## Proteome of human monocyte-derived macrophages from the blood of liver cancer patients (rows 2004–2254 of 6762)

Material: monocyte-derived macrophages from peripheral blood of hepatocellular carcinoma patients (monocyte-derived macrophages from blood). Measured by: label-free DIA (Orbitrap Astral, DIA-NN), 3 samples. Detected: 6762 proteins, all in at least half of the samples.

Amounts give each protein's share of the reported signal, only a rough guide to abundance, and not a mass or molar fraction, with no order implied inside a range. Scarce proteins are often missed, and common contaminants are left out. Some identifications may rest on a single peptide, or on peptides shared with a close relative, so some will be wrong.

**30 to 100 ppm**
Symbol	Description
AATF	Protein AATF
ABCC1	Multidrug resistance-associated protein 1
ABHD11	sn-1-specific diacylglycerol lipase ABHD11
ACAD8	Isobutyryl-CoA dehydrogenase, mitochondrial
ADAM9	Disintegrin and metalloproteinase domain-containing protein 9
ADNP	Activity-dependent neuroprotector homeobox protein
AGPAT5	1-acyl-sn-glycerol-3-phosphate acyltransferase epsilon
AIP	AH receptor-interacting protein
AKAP9	A-kinase anchoring protein 9
AKR1A1	Aldo-keto reductase family 1 member A1
AKR7L	Aflatoxin B1 aldehyde reductase member 4
ANO6	Anoctamin-6
AP1M1	AP-1 complex subunit mu-1
AP3B1	AP-3 complex subunit beta-1
APOO	MICOS complex subunit MIC26
ARHGAP26	Rho GTPase-activating protein 26
ARHGAP32	Rho GTPase-activating protein 32
ARHGEF1	Rho guanine nucleotide exchange factor 1
ARL1	ADP-ribosylation factor-like protein 1
ARL6IP4	ADP-ribosylation factor-like protein 6-interacting protein 4
ARPC1A	Actin-related protein 2/3 complex subunit 1A
B4GALT5	Beta-1,4-galactosyltransferase 5
BAG2	BAG family molecular chaperone regulator 2
BLMH	Bleomycin hydrolase
BOLA3	BolA-like protein 3
BOP1	Ribosome biogenesis protein BOP1
BPNT1	3'(2'),5'-bisphosphate nucleotidase 1
CACYBP	Calcyclin-binding protein
CARD19	Caspase recruitment domain-containing protein 19
CBL	E3 ubiquitin-protein ligase CBL
CCDC175	Coiled-coil domain containing 175
CCL15	C-C motif chemokine 15
CD151	CD151 antigen
CDC40	Pre-mRNA-processing factor 17
CEBPZ	CCAAT/enhancer-binding protein zeta
CHAMP1	Chromosome alignment-maintaining phosphoprotein 1
CHRAC1	Chromatin accessibility complex protein 1
CLGN	Calmegin
CLPTM1	Putative lipid scramblase CLPTM1
CLTCL1	Clathrin heavy chain 2
CNN2	Calponin-2
CNP	2',3'-cyclic-nucleotide 3'-phosphodiesterase
COA4	Cytochrome c oxidase assembly factor 4 homolog, mitochondrial
COPG1	Coatomer subunit gamma-1
COQ8A	Atypical kinase COQ8A, mitochondrial
COQ9	Ubiquinone biosynthesis protein COQ9, mitochondrial
CPOX	Oxygen-dependent coproporphyrinogen-III oxidase, mitochondrial
CPSF4	Cleavage and polyadenylation specificity factor subunit 4
CPSF7	Cleavage and polyadenylation specificity factor subunit 7
CSTF3	Cleavage stimulation factor subunit 3
CXCL8	Interleukin-8
CYB5A	Cytochrome b5
CYB5R1	NADH-cytochrome b5 reductase 1
DAB2	Disabled homolog 2
DCAF1	DDB1- and CUL4-associated factor 1
DCTN2	Dynactin subunit 2
DDX19A	ATP-dependent RNA helicase DDX19A
DDX54	ATP-dependent RNA helicase DDX54
DHRS4	Dehydrogenase/reductase SDR family member 4
DIAPH1	Protein diaphanous homolog 1
DNAJC8	DnaJ homolog subfamily C member 8
DOCK10	Dedicator of cytokinesis protein 10
DPF2	Zinc finger protein ubi-d4
DTYMK	Thymidylate kinase
EDF1	Endothelial differentiation-related factor 1
EHD2	EH domain-containing protein 2
EIF2S2	Eukaryotic translation initiation factor 2 subunit 2
EIF4A2	Eukaryotic initiation factor 4A-II
EIF4EBP1	Eukaryotic translation initiation factor 4E-binding protein 1
EIF4G2	Eukaryotic translation initiation factor 4 gamma 2
EIF5	Eukaryotic translation initiation factor 5
EMC8	ER membrane protein complex subunit 8
ENO3	Beta-enolase
EXOSC2	Exosome complex component RRP4
EXOSC8	Exosome complex component RRP43
FAM162A	Protein FAM162A
FAM47B	Protein FAM47B
FARSB	Phenylalanine--tRNA ligase beta subunit
FCAR	Immunoglobulin alpha Fc receptor
FGD6	FYVE, RhoGEF and PH domain-containing protein 6
FLOT1	Flotillin-1
GADD45GIP1	Large ribosomal subunit protein mL64
GALC	Galactocerebrosidase
GALNT4	Polypeptide N-acetylgalactosaminyltransferase 4
GDE1	Glycerophosphodiester phosphodiesterase 1
GFPT1	Glutamine--fructose-6-phosphate aminotransferase [isomerizing] 1
GLOD4	Glyoxalase domain-containing protein 4
GPX4	Phospholipid hydroperoxide glutathione peroxidase GPX4
GSPT1	Eukaryotic peptide chain release factor GTP-binding subunit ERF3A
GUK1	guanylate kinase
H2BC20P	Putative histone H2B type 2-C
HAX1	HCLS1-associated protein X-1
HDGFL2	Hepatoma-derived growth factor-related protein 2
HDGFL3	Hepatoma-derived growth factor-related protein 3
HDLBP	Vigilin
HEATR1	HEAT repeat-containing protein 1
HSP90AA4P	Putative heat shock protein HSP 90-alpha A4
HSPA6	Heat shock 70 kDa protein 6
IKBIP	Inhibitor of nuclear factor kappa-B kinase-interacting protein
IL4I1	L-amino-acid oxidase
ILVBL	2-hydroxyacyl-CoA lyase 2
IRGQ	Immunity-related GTPase family Q protein
ISOC1	Isochorismatase domain-containing protein 1
ITFG1	T-cell immunomodulatory protein
ITGB7	Integrin beta-7
ITPR1	Inositol 1,4,5-trisphosphate-gated calcium channel ITPR1
JUND	Transcription factor JunD
KARS1	Lysine--tRNA ligase
KRT19	Keratin, type I cytoskeletal 19
KYAT3	Kynurenine--oxoglutarate transaminase 3
LLPH	Protein LLP homolog
LNPEP	Leucyl-cystinyl aminopeptidase
LPXN	Leupaxin
LYRM7	Complex III assembly factor LYRM7
MAGT1	Dolichyl-diphosphooligosaccharide--protein glycosyltransferase subunit MAGT1
MCM3	DNA replication licensing factor MCM3
MCM6	DNA replication licensing factor MCM6
MCM7	DNA replication licensing factor MCM7
MECR	Enoyl-[acyl-carrier-protein] reductase, mitochondrial
MMP7	Matrilysin
MORC3	MORC family CW-type zinc finger protein 3
MOSPD2	Motile sperm domain-containing protein 2
MPHOSPH10	U3 small nucleolar ribonucleoprotein protein MPP10
MRPL10	Large ribosomal subunit protein uL10m
MRPL2	Large ribosomal subunit protein uL2m
MRPL38	Large ribosomal subunit protein mL38
MRPL49	Large ribosomal subunit protein mL49
MRPL9	Large ribosomal subunit protein bL9m
MRPS30	Large ribosomal subunit protein mL65
MRPS35	Small ribosomal subunit protein mS35
MTHFR	Methylenetetrahydrofolate reductase (NADPH)
MTREX	Exosome RNA helicase MTR4
MYH8	Myosin-8
MYO6	Unconventional myosin-VI
NAPB	Beta-soluble NSF attachment protein
NAPG	Gamma-soluble NSF attachment protein
NCEH1	Neutral cholesterol ester hydrolase 1
NDRG2	NDRG family member 2
NDUFB2	NADH dehydrogenase [ubiquinone] 1 beta subcomplex subunit 2, mitochondrial
NIT1	Deaminated glutathione amidase
NKRF	NF-kappa-B-repressing factor
NMI	N-myc-interactor
NOC3L	Nucleolar complex protein 3 homolog
NOL11	Nucleolar protein 11
NPLOC4	NPL4 homolog, ubiquitin recognition factor
NQO1	NAD(P)H dehydrogenase [quinone] 1
NSDHL	Sterol-4-alpha-carboxylate 3-dehydrogenase, decarboxylating
NT5DC2	5'-nucleotidase domain-containing protein 2
NUP153	Nuclear pore complex protein Nup153
NUP205	Nuclear pore complex protein Nup205
OGFOD3	2-oxoglutarate and iron-dependent oxygenase domain-containing protein 3
OGT	UDP-N-acetylglucosamine--peptide N-acetylglucosaminyltransferase 110 kDa subunit
PABPC3	Polyadenylate-binding protein 3
PAM16	Coronin
PANX1	Pannexin-1
PCNP	PEST proteolytic signal-containing nuclear protein
PDCD10	Programmed cell death protein 10
PES1	Pescadillo homolog
PEX14	Peroxisomal membrane protein PEX14
PFDN5	Prefoldin subunit 5
PFDN6	Prefoldin subunit 6
PGLS	6-phosphogluconolactonase
PLAA	Phospholipase A-2-activating protein
POLE3	DNA polymerase epsilon subunit 3
POLR2H	DNA-directed RNA polymerases I, II, and III subunit RPABC3
POLR2L	DNA-directed RNA polymerases I, II, and III subunit RPABC5
POP1	Ribonucleases P/MRP protein subunit POP1
PPAN	Suppressor of SWI4 1 homolog
PPP2R1B	Serine/threonine-protein phosphatase 2A 65 kDa regulatory subunit A beta isoform
PPP3CC	Serine/threonine-protein phosphatase 2B catalytic subunit gamma isoform
PPP5C	Serine/threonine-protein phosphatase 5
PREP	Prolyl endopeptidase
PRMT5	Protein arginine N-methyltransferase 5
PRMT8	Protein arginine N-methyltransferase 8
PRPF3	U4/U6 small nuclear ribonucleoprotein Prp3
PSMB10	Proteasome subunit beta type-10
PTCD3	Small ribosomal subunit protein mS39
PTPRE	Receptor-type tyrosine-protein phosphatase epsilon
PWP1	Periodic tryptophan protein 1 homolog
QARS1	Glutamine--tRNA ligase
QDPR	Dihydropteridine reductase
QRSL1	Glutamyl-tRNA(Gln) amidotransferase subunit A, mitochondrial
RAB32	Ras-related protein Rab-32
RBM12	RNA-binding protein 12
RBM34	RNA-binding protein 34
RIDA	2-iminobutanoate/2-iminopropanoate deaminase
RNPEP	Aminopeptidase B
RRP1B	Ribosomal RNA processing protein 1 homolog B
RSF1	Remodeling and spacing factor 1
RTCA	RNA 3'-terminal phosphate cyclase
RTEL1-TNFRSF6B	Regulator of telomere elongation helicase 1
SCG3	Secretogranin-3
SCO2	Protein SCO2 homolog, mitochondrial
SDHC	Succinate dehydrogenase cytochrome b560 subunit, mitochondrial
SELENON	Selenoprotein N
SEPTIN2	Septin-2
SETX	Probable helicase senataxin
SF3B4	Splicing factor 3B subunit 4
SH3BP1	SH3 domain-binding protein 1
SH3GLB1	Endophilin-B1
SLC37A2	Glucose-6-phosphate exchanger SLC37A2
SLC39A7	Zinc transporter SLC39A7
SMAP	Small acidic protein
SMARCB1	SWI/SNF-related matrix-associated actin-dependent regulator of chromatin subfamily B member 1
SNAP23	Synaptosomal-associated protein 23
SNTB2	Beta-2-syntrophin
SNW1	SNW domain-containing protein 1
SNX2	Sorting nexin-2
SNX27	Sorting nexin-27
SORD	Sorbitol dehydrogenase
SOWAHB	Ankyrin repeat domain-containing protein SOWAHB
SPECC1L	Cytospin-A
SPN	Leukosialin
STX4	Syntaxin-4
STXBP2	Syntaxin binding protein 2
SYTL2	Synaptotagmin like 2
TARS1	Threonine--tRNA ligase 1, cytoplasmic
TBL1XR1	F-box-like/WD repeat-containing protein TBL1XR1
TBRG4	FAST kinase domain-containing protein 4
THTPA	Thiamine-triphosphatase
TIMMDC1	Complex I assembly factor TIMMDC1, mitochondrial
TLE1	TLE family member 1, transcriptional corepressor
TM4SF19	Transmembrane 4 L6 family member 19
TMEM167B	Protein kish-B
TMEM30A	Cell cycle control protein 50A
TNKS	Poly [ADP-ribose] polymerase tankyrase-1
TOR1A	Torsin-1A
TPD52L2	Tumor protein D54
TRIP11	Thyroid receptor-interacting protein 11
TUBA1C	Tubulin alpha-1C chain
TWF1	Twinfilin-1
UBLCP1	Ubiquitin-like domain-containing CTD phosphatase 1
UFC1	Ubiquitin-fold modifier-conjugating enzyme 1
UFL1	E3 UFM1-protein ligase 1
UGP2	UTP--glucose-1-phosphate uridylyltransferase
UNC93B1	Protein unc-93 homolog B1
USO1	General vesicular transport factor p115
UTP14A	U3 small nucleolar RNA-associated protein 14 homolog A
UTP18	U3 small nucleolar RNA-associated protein 18 homolog
VAMP3	Vesicle-associated membrane protein 3
VPS4B	Vacuolar protein sorting-associated protein 4B
WDR26	WD repeat-containing protein 26
WDR27	WD repeat domain 27
WDR3	WD repeat-containing protein 3
WDR33	pre-mRNA 3' end processing protein WDR33
WDR77	Methylosome protein WDR77
XRCC1	DNA repair protein XRCC1
YLPM1	YLP motif-containing protein 1
ZFPL1	Zinc finger protein-like 1
ZNF512	Zinc finger protein 512
ZNF570	Zinc finger protein 570